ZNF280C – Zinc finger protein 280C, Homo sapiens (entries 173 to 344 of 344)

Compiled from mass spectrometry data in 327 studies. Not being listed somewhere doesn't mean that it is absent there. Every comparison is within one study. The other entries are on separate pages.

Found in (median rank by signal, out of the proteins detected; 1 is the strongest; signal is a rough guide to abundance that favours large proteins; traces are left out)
* urothelial cells (Homo sapiens with BK polyomavirus)  rank 5200 of 7500 (1 study)
* urothelial cells  rank 5200 of 7500 (1 study)
* IMR-90 cells  rank 5500 of 8100 (1 study)
* SNU-C5 cells  rank 5400 of 8000 (1 study)
* iPSC-derived macrophages  rank 5900 of 9100 (1 study)
* HMy2.C1R cells  rank 5400 of 7700 (1 study)
* mobilized peripheral blood CD34+ cells  rank 5700 of 8300 (1 study)
* lentoid bodies  rank 5900 of 8700 (1 study)
* NCI-H660 cells  rank 6200 of 9500 (1 study)
* colorectal tumor  rank 6900 of 10000 (1 study)

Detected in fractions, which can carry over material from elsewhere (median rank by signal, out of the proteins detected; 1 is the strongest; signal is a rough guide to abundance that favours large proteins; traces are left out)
* HEK293 cells, Sarkosyl-soluble fraction  rank 810 of 3300 (1 study)
* RPE1 cells, chromatin  rank 1000 of 4600 (1 study)
* H1299 cells, nuclear inclusions  rank 920 of 3300 (1 study)
* Huh7 cells, nucleus  rank 1100 of 4200 (1 study)

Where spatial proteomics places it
* chromatin  U2OS cells, A549 cells
* nucleus, including nucleolus  HCC827 cells, MCF7 cells, NCI-H322 cells, U251 cells
* nucleus  NCI-H2009 cells, HEK293 cells, iNeurons

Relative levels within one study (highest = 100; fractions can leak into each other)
* HCC1187 cells 100, LCC2 cells 98, BT-549 cells 87, MCF7 cells 82, down to SK-BR-3 cells 40
* HCC1143 cells 100, HCC38 cells 100, CAL-51 cells 94, MCF7 cells 80, down to T47D cells 34
* embryoid bodies 100, induced pluripotent stem cells 41, foreskin fibroblasts 29
* RKO cells 100, induced pluripotent stem cells 59, HT-29 cells 49
* embryoid bodies 100, embryonic stem cells 78, foreskin fibroblasts 43
* embryonic stem cells 100, embryoid bodies 70, foreskin fibroblasts 55
* PLB-985 cells 100, RS4;11 cells 92, KG-1 cells 90, Kasumi-1 cells 86, down to MM1 cells 14
* 697 cells 100, MN-60 cells 75, HPB-ALL cells 73, Kasumi-10 cells 70, down to TALL-104 cells 27
* KYSE-270 cells 100, SU.86.86 cells 50, TT cells 24, COR-L24 cells 16
* HEK293T cells 100, Jurkat cells 53, SK-N-AS cells 47, CAL-33 cells 26
* HEK293T cells 100, HCT116 cells 79, U2OS cells 41, RPE1 cells 30
* PANC-1 cells 100, MIA PaCa-2 cells 68, HPAC cells 38, SW1990 cells 32, down to Panc 10.05 cells 4
* RKO cells 100, A549 cells 40, HEK293 cells 35, MCF7 cells 23, down to U2OS cells 3
* fractions of neural stem cells: nucleus 100, cytosol 8, whole 5

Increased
* riboflavin-deficient vs 1 µM riboflavin medium, 96 h — human A375 melanoma cells — 1.6x (n=5)
* riboflavin-deficient vs 1 µM riboflavin medium, 144 h — human A375 melanoma cells — 1.8x (n=5)
* CR-1-31-B (10 nM, 36 h) vs DMSO — BRAF-inhibitor-resistant human A375R melanoma cells selected with PLX4032 — 1.5x (n=4)
* doxycycline-induced EWSR1-FLI1 knockdown vs untreated — human A673 Ewing sarcoma cells with doxycycline-inducible EWSR1-FLI1 shRNA — 2.3x (n=3)
* prototypic OROV BeAn infection vs mock — brain organoids derived from human induced pluripotent stem cells — 1.5x (n=3)
* day 25 vs day 0 of differentiation — human cerebral organoids derived from stem cells — 2.3x (n=4)
* embryoid bodies vs iPSCs — embryoid bodies differentiated from human hi12 iPSCs vs human hi12 induced pluripotent stem cells — 2.3x (n=3)
* MRPS27 knockout vs wild type — human HEK293 cells — 2.3x (n=4)
* cPDS vs untreated — human HEK293T cells — 1.6x (n=5)
* narciclasine (24 h) vs DMSO — human HMC3 microglial cells — 1.8x (n=3)
* 50 µM mitragynine (24 h) vs DMSO vehicle — human HT-29 colorectal adenocarcinoma cells — 2.5x (n=5)
* day 1 vs day 0 of neuronal differentiation — H9 human embryonic stem cells differentiating into induced neurons by NGN2 induction — 1.6x (n=2)
* iPSC 201B7 vs parental dermal fibroblasts — human induced pluripotent stem cells 201B7 vs human dermal fibroblasts HDF1388 in culture — 2.5x (n=3)
* passage 0 vs day 17 of differentiation — human induced pluripotent stem cells differentiated into keratinocytes in culture — 1.8x (n=5)
* day 3 of neuronal differentiation vs undifferentiated iPSCs — human KOLF2.1J iPSCs differentiated into neurons in culture — 1.8x (n=5)
* day 7 of neuronal differentiation vs undifferentiated iPSCs — human KOLF2.1J iPSCs differentiated into neurons in culture — 1.9x (n=5)
* day 1 vs day 0 of doxycycline-induced NGN3 differentiation — human NGN3-inducible iPSC-derived neurons (NGN3m line) differentiated in culture — 1.9x (n=3)
* day 5 vs day 0 of doxycycline-induced NGN3 differentiation — human NGN3-inducible iPSC-derived neurons (NGN3m line) differentiated in culture — 2.2x (n=3)
* day 5 vs day 3 of doxycycline-induced NGN3 differentiation — human NGN3-inducible iPSC-derived neurons (NGN3m line) differentiated in culture — 1.5x (n=3)
* large cell neuroendocrine carcinoma vs adenocarcinoma — early-stage non-small cell lung cancer tumours — 1.4x (n=10)
* stimulation (anti-CD3/CD28, IL-12, IL-18, 18 h) vs IL-2 only — IL-2 expanded human MAIT cells isolated from blood and cultured — 2x (n=4)
* JPH203 vs untreated — human MIA PaCa-2 pancreatic cancer cells — 1.3x (n=3)
* dexamethasone plus spironolactone 10 µM vs solvent control — human MM1.S multiple myeloma cells — 1.5x (n=4)
* IFN-γ (24 h) vs no IFN-γ, both with negative control siRNA — human NCI-H1944 lung adenocarcinoma cells — 1.4x (n=3)
* IFN-γ (48 h) vs no IFN-γ, both with negative control siRNA — human NCI-H1944 lung adenocarcinoma cells — 1.6x (n=3)
* IFN-γ (48 h) vs no IFN-γ, both with PTP4A1 siRNA — human NCI-H1944 lung adenocarcinoma cells — 1.3x (n=3)
* 500 nM decitabine vs untreated — human SKOV3-IP1 ovarian cancer cells — 1.9x (n=3)
* 4 days vs 0 min of differentiation — human pluripotent stem cells differentiating into cerebral organoids — 1.5x (n=4)
* 8 days vs 0 min of differentiation — human pluripotent stem cells differentiating into cerebral organoids — 1.4x (n=4)
* H2O2 (60 min) vs untreated — chromatin fraction of human U2OS cells — 1.6x (n=4)

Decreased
* osteogenic induction for 14 days vs growth medium (day 0), mock control cells — human ASC/TERT1 adipose-derived mesenchymal stem cells carrying an empty vector — 1.5x (n=3)
* osteogenic induction for 14 days vs growth medium (day 0), control shRNA cells — human ASC/TERT1 adipose-derived mesenchymal stem cells carrying a control shRNA vector — 2.1x (n=3)
* day 120 vs day 0 of differentiation — human cerebral organoids derived from stem cells — 1.5x (n=4)
* embryoid body differentiation vs undifferentiated stem cells — embryoid bodies differentiated from human HS980 embryonic stem cells vs human HS980 embryonic stem cells — 1.4x (n=3)
* DAP5 shRNA knockdown vs non-targeting shRNA — human H9 embryonic stem cells grown on Matrigel after passage on mouse feeder fibroblasts — 2x (n=4)
* gefitinib-resistant HCC827/GR vs parental HCC827 — human HCC827 lung adenocarcinoma cells — 2.3x (n=3)
* BRG1 knockout after 8 months vs early time point — human HCT116 colorectal cancer cells — 1.4x (n=2)
* chronic heat stress 39 °C for 4 days vs 37 °C, Hsp90α knockout — human HEK293T cells — 1.5x (n=3)
* MG132 vs DMSO in complete medium — human HEK293T cells — 1.7x (n=4)
* MG132 vs DMSO in cysteine-free medium — human HEK293T cells — 1.6x (n=4)
* 14 days on 2D polystyrene vs day 0 — CD34-positive hematopoietic stem cells from mobilized peripheral blood of healthy donors, expanded in vitro — 2.5x (n=4)
* 14 days on 3D PDMS scaffolds vs day 0 — CD34-positive hematopoietic stem cells from mobilized peripheral blood of healthy donors, expanded in vitro — 3x (n=4)
* replicative senescent vs proliferative, both ATP-supplemented — NP-40-insoluble fraction of human IMR90 lung fibroblasts — 1.5x (n=4)
* day 10 vs day 0 of neuronal differentiation — H9 human embryonic stem cells differentiating into induced neurons by NGN2 induction — 1.3x (n=2)
* day 60 vs day 5 of maturation, cTnC D65A mutant — human iPSC-derived cardiomyocytes — quantified only in D65A day 5 (n=3)
* day 17 of differentiation vs day 0 — human induced pluripotent stem cells differentiated into keratinocytes in culture — 2.6x (n=5)
* day 28 of neuronal differentiation vs undifferentiated iPSCs — human KOLF2.1J iPSCs differentiated into neurons in culture — 1.9x (n=5)
* day 13 of differentiation vs day 0 iPSCs — human Ff-I01 iPSCs differentiated into hepatocyte-like cells in 2D culture — 1.4x (n=3)
* day 17 of differentiation vs day 0 iPSCs — human Ff-I01 iPSCs differentiated into hepatocyte-like cells in 2D culture — 2.4x (n=2)
* day 21 of differentiation vs day 0 iPSCs — human Ff-I01 iPSCs differentiated into hepatocyte-like cells in 2D culture — 2.9x (n=3)
* chronic BRAF-inhibitor resistant vs parental, both DMSO-treated — human K029A melanoma cells — 1.5x (n=3)
* imatinib-resistant ImR vs parental K562, both drug-free — human K562 chronic myeloid leukemia cells and their imatinib-resistant derivative ImR — 1.6x (n=4)
* palbociclib (7 days) vs DMSO, in serum-containing medium — human MDA-MB-231 breast cancer cells — 1.6x (n=2)
* palbociclib (7 days) vs DMSO, serum-free medium for the last 24 h — human MDA-MB-231 breast cancer cells — 1.5x (n=3)
* RMC-7977 (168 h) vs DMSO — human PANC-1 pancreatic cancer cells — 1.6x (n=3)
* day 59 duct-like organoids vs day 13 pancreatic progenitors — pancreatic cells differentiated in vitro from human embryonic stem cell line HUES8 — 1.5x (n=3)
* STAU1 knockdown vs control — human RD embryonal rhabdomyosarcoma cells — 1.5x (n=3)
* day 3 vs day 0 of neuronal induction, 2D culture — human ReNcell neural stem cells differentiated into neurons — 1.4x (n=2)
* day 8 vs day 0 of neuronal induction, 2D culture — human ReNcell neural stem cells differentiated into neurons — 1.9x (n=2)
* day 18 vs day 0 of neuronal induction, 2D culture — human ReNcell neural stem cells differentiated into neurons — 2.1x (n=2)
* day 18 vs day 0 of neuronal induction, 3D culture — human ReNcell neural stem cells differentiated into neurons — 1.7x (n=2)
* retinoic acid then retinoic acid plus TPA in 3% FBS for 6 days vs undifferentiated — human SH-SY5Y neuroblastoma cells — 1.5x (n=3)
* PMA-differentiated M0 macrophages vs undifferentiated THP-1 monocytes — PMA-differentiated human THP-1 macrophages vs human THP-1 cells — 1.7x (n=3)
* 1 mM glyoxal (48 h) vs untreated — primary human umbilical vein endothelial cells (HUVEC) — 1.9x (n=4)
* aging vs control — human WI-38 fibroblast cells — 3.2x

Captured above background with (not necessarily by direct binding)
* BirA*-TLK2 pull-down vs BirA* alone — streptavidin pull-downs of biotinylated proteins from human AD-293 cells transiently expressing BirA* fusions, grown with biotin — 2.4x (n=9)
* mutant GFP-ELOF1 pull-down vs GFP alone, untreated — GFP pull-downs from chromatin-enriched fractions of human cells — quantified only in ELOF1 mutant (n=4)
* mutant GFP-ELOF1 pull-down vs GFP alone, after UV — GFP pull-downs from chromatin-enriched fractions of human cells — quantified only in ELOF1 mutant UV (n=4)
* SpCas9-Flag pull-down vs negative control pull-down — anti-FLAG pull-downs from human DU145 cells — 5.7x (n=3)
* EHMT2-BirA*Flag pull-down vs BirA*Flag alone — streptavidin pull-downs from human HEK293 cells — 15x (n=3)
* tLT330-BirA*Flag pull-down vs BirA*Flag alone — streptavidin pull-downs from human HEK293 cells — 3.7x (n=3)
* APEX2-ULK1 vs APEX2 alone, both with FIP200 siRNA — APEX2 proximity-labelling streptavidin pull-downs from human HEK293 Flp-In T-REx cells — 2.6x (n=3)
* BmTyr with Cu labeling vs untransfected — human HEK293T cells, nucleus proximity-labeling samples — quantified only in BmTyr Cu (n=3)
* N-terminal BirA-PAX3-FOXO1 proximity labelling vs BirA alone — streptavidin pull-downs of biotinylated proteins from human HEK293T cells — 2.8x (n=4)
* organic solvent extraction followed by Ti4+-IMAC capture vs total cell lysate — human 293T cells — 20x (n=3)
* ZBTB11-GFP pull-down vs GFP alone — anti-GFP chromatin pull-downs from human HEK293T cells with doxycycline-induced GFP-tagged protein — quantified only in ZBTB11-GFP (n=2)
* 3xFLAG-DIDO1 pull-down vs empty vector — anti-FLAG pull-downs from human HEK293T cells transiently transfected with 3xFLAG constructs — 6.1x (n=3)
* 3xFLAG-DIDO2 pull-down vs empty vector — anti-FLAG pull-downs from human HEK293T cells transiently transfected with 3xFLAG constructs — 4.5x (n=3)
* 3xFLAG-DIDO3 pull-down vs empty vector — anti-FLAG pull-downs from human HEK293T cells transiently transfected with 3xFLAG constructs — 4x (n=3)
* 3xFLAG-DIDO3 ΔSPOC pull-down vs empty vector — anti-FLAG pull-downs from human HEK293T cells transiently transfected with 3xFLAG constructs — 4.4x (n=3)
* MAFG miniTurbo pull-down (DMSO) vs NLS-miniTurbo control — streptavidin pull-downs of biotinylated proteins from human HEK293T cells expressing miniTurbo fusions — 8.3x (n=2)
* H3K9me3-targeted ProtA-Turbo vs IgG-targeted control — streptavidin pull-downs after antibody-targeted ProtA-Turbo biotinylation in human MCF7 cells — 6.2x (n=3)
* IRF9-TurboID vs TurboID-GFP, both with IFN-α2 for 20 min — streptavidin pull-downs of biotinylated proteins from human MRC-5/hTERT lung fibroblasts expressing TurboID fusions — quantified only in IRF9 20 min (n=3)
* EZH2 ProtA-TurboID vs IgG control, after DMSO — human NCI-H69 small cell lung cancer cells — 2.2x (n=3)
* XPC-GFP pull-down vs GFP-NLS pull-down, both UV-C irradiated — anti-GFP pull-downs from human U2OS (FRT) XPC-knockout cells expressing GFP-tagged proteins — 6x (n=4)
* myc-BirA*-TLE3 proximity labelling vs myc-BirA* alone — streptavidin pull-downs from human U2OS cells expressing myc-BirA* constructs — quantified only in TLE3 bait (n=2)
* anti-SUMO2/3 IP vs control IgG IP, in wild-type cells — immunoprecipitates from human U2OS cells — quantified only in WT SUMO2/3 IP (n=3)
* anti-SUMO2/3 IP vs control IgG IP, in SENP3 knockout cells — immunoprecipitates from human U2OS cells — quantified only in KO SUMO2/3 IP (n=3)
* H3K9me3-targeted ProtA-Turbo vs IgG-targeted control — streptavidin pull-downs after antibody-targeted ProtA-Turbo biotinylation in human U937 cells — 5.1x (n=3)
* SUMO2/3 pull-down vs IgG control pull-down, vehicle-treated — RIME chromatin pull-downs from human VCaP cells — quantified only in SUMO DMSO vehicle (n=3)

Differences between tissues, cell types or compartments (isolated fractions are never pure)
* nucleus vs cytosol, resting cells — Homo sapiens CD4+ T cells — 4.6x higher (n=3)
* foreskin fibroblasts vs H9 embryonic stem cells — Homo sapiens — 1.8x lower (n=3)
* foreskin fibroblasts vs HS980 embryonic stem cells — Homo sapiens — 1.7x lower (n=3)
* nuclear fraction vs cytoplasmic fraction — Homo sapiens HEK293F cells — quantified only in nucleus input (n=4)
* hiPS cells vs HEK293 cells, both carrying inducible KRAB-dCas9 — Homo sapiens — 2.4x lower (n=3)
* nucleus vs whole cell input — human neural stem cells — 15x higher (n=4)
* nucleus vs cytosol — human neural stem cells — 9x higher (n=4)
* RKO cells vs iPSCs — Homo sapiens — 1.7x higher (n=3)

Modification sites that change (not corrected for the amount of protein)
* K282 acetylation (Q8ND82): MS-275 (3 µM, 24 h) vs untreated — human HAP1 cells — 1.5x higher (n=3)
* K308 acetylation (Q8ND82): HDAC3 knockout with catalytically inactive HDAC3 vs wild type — human HAP1 cells — 1.4x higher (n=3)
* K326 acetylation (Q8ND82): HDAC3 knockout with catalytically inactive HDAC3 vs wild type — human HAP1 cells — 1.3x higher (n=3)
* K620 acetylation (Q8ND82): MS-275 (3 µM, 24 h) vs untreated — human HAP1 cells — 1.4x higher (n=3)
* K675 acetylation (Q8ND82): MS-275 (3 µM, 24 h) vs untreated — human HAP1 cells — 1.4x higher (n=3)
* K723 acetylation (Q8ND82): MS-275 (3 µM, 24 h) vs untreated — human HAP1 cells — 1.5x higher (n=3)
* S105 phosphorylation (Q8ND82): 10% serum (10 min) vs untreated — human ML-1 cells — 2.8x higher (n=4)
* S118 phosphorylation (Q8ND82): CT45 siRNA vs control siRNA, carboplatin — human 59M ovarian cancer cells — 2x higher (n=4)
* S226 phosphorylation (Q8ND82): cisplatin for 24 h vs untreated, V5 control cells — human OVCAR5 ovarian cancer cells — quantified only in V5 cisplatin 24h (n=4)
* S226 phosphorylation (Q8ND82): cisplatin for 24 h vs untreated, V5-CT45 cells — human OVCAR5 ovarian cancer cells — quantified only in CT45 cisplatin 24h (n=4)
* S227 phosphorylation (Q8ND82): cisplatin for 24 h vs untreated, V5-CT45 cells — human OVCAR5 ovarian cancer cells — 1.9x higher (n=4)
* S285 phosphorylation (Q8ND82): MRTX1257 (24 h) vs DMSO — human NCI-H358 lung cancer cells — 1.4x higher (n=4)
* S76 phosphorylation (Q8ND82): vvDD-IL2 vaccinia virus infection vs mock — human PANC-1 pancreatic carcinoma cells — 1.7x higher (n=4)
* S76 phosphorylation (Q8ND82): copanlisib (24 h) vs vehicle control (24 h) — human pancreatic ductal adenocarcinoma cells — 2.6x higher (n=3)
* S76 phosphorylation (Q8ND82): copanlisib plus subasumstat (24 h) vs vehicle control (24 h) — human pancreatic ductal adenocarcinoma cells — 2.2x higher (n=3)
* S76 and/or S80 phosphorylation (Q8ND82): insulin (10 nM, 15 min) vs unstimulated — human SH-SY5Y neuroblastoma cells, serum-starved for 4 h — 2x lower (n=5)
* S76 and/or S80 phosphorylation (Q8ND82): IGF-1 (10 nM, 15 min) vs unstimulated — human SH-SY5Y neuroblastoma cells, serum-starved for 4 h — 1.5x lower (n=6)
* S80 phosphorylation (Q8ND82): hypoxia and glucose deprivation vs normoxia and glucose-replete — human 5637 bladder cancer cells — 1.7x lower (n=3)
* S80 phosphorylation (Q8ND82): 30 min anti-IgM stimulation vs unstimulated, both with DMSO solvent — human BL-2 Burkitt lymphoma cells — 1.3x higher (n=2)
* S80 phosphorylation (Q8ND82): 10% serum (10 min) vs untreated — human BT-474 cells — 2.4x higher (n=4)
* S80 phosphorylation (Q8ND82): 10% serum (10 min) vs untreated — human cardiac myocytes (HCM) in culture — 3.3x higher (n=4)
* S80 phosphorylation (Q8ND82): 10% serum (10 min) vs untreated — human DLD-1 cells — 2.4x higher (n=4)
* S80 phosphorylation (Q8ND82): 10% serum (10 min) vs untreated — human HaCaT cells — 1.8x higher (n=4)
* S80 phosphorylation (Q8ND82): Salmonella infection for 2 h vs 30 min — human HCT116 cells — 1.5x lower (n=3)
* S80 phosphorylation (Q8ND82): activation for 15 min vs unstimulated — human Jurkat T cells — 3x higher (n=3)
* S80 phosphorylation (Q8ND82): activation for 6 h vs unstimulated — human Jurkat T cells — 1.7x higher (n=3)
* S80 phosphorylation (Q8ND82): activation for 18 h vs unstimulated — human Jurkat T cells — 1.7x higher (n=3)
* S80 phosphorylation (Q8ND82): FGF4 (1 h) vs untreated — human MCF-7 breast cancer cells — 2.9x higher (n=3)
* S80 phosphorylation (Q8ND82): EGF 5 nM (10 min) vs unstimulated in TAMR cells — human MCF7 breast cancer cells — 4.2x higher (n=3)
* S80 phosphorylation (Q8ND82): 10% serum (10 min) vs untreated — human ML-1 cells — 1.8x higher (n=4)
* S80 phosphorylation (Q8ND82): cisplatin for 24 h vs untreated, V5-CT45 cells — human OVCAR5 ovarian cancer cells — 2.5x lower (n=4)
* S80 phosphorylation (Q8ND82): vvDD-IL2 vaccinia virus infection vs mock — human PANC-1 pancreatic carcinoma cells — 1.5x higher (n=4)
* S80 phosphorylation (Q8ND82): copanlisib (24 h) vs vehicle control (24 h) — human pancreatic ductal adenocarcinoma cells — 2.2x higher (n=3)
* S80 phosphorylation (Q8ND82): copanlisib plus subasumstat (24 h) vs vehicle control (24 h) — human pancreatic ductal adenocarcinoma cells — 1.9x higher (n=3)
* S80 phosphorylation (Q8ND82): okadaic acid vs untreated — human retinal pigment epithelial cells — 1.3x higher (n=3)
* S80 phosphorylation (Q8ND82): DYRK1A(WT)-SFB overexpression vs parental — human RPE-1 retinal pigment epithelial cells — 1.4x lower (n=4)
* S80 phosphorylation (Q8ND82): kinase-dead DYRK1A(K188R)-SFB vs wild-type DYRK1A-SFB overexpression — human RPE-1 retinal pigment epithelial cells — 1.6x higher (n=4)
* S80 phosphorylation (Q8ND82): 4 days vs 0 min of differentiation — human pluripotent stem cells differentiating into cerebral organoids — 1.7x higher (n=4)
* S80 phosphorylation (Q8ND82): hypoxia and glucose deprivation vs normoxia and glucose-replete — human T24 bladder cancer cells — 1.8x lower (n=3)
* T185 phosphorylation (Q8ND82): MRTX1257 (24 h) vs DMSO — human NCI-H358 lung cancer cells — 3.3x lower (n=4)
* T185 phosphorylation (Q8ND82): MRTX1257 (24 h) vs DMSO — human MIA PaCa-2 pancreatic cancer cells — 2.8x lower (n=4)
* T540 phosphorylation (Q8ND82): DYRK1A(WT)-SFB overexpression vs parental — human RPE-1 retinal pigment epithelial cells — 5.8x lower (n=4)
* T540 phosphorylation (Q8ND82): kinase-dead DYRK1A(K188R)-SFB vs wild-type DYRK1A-SFB overexpression — human RPE-1 retinal pigment epithelial cells — 5.1x higher (n=4)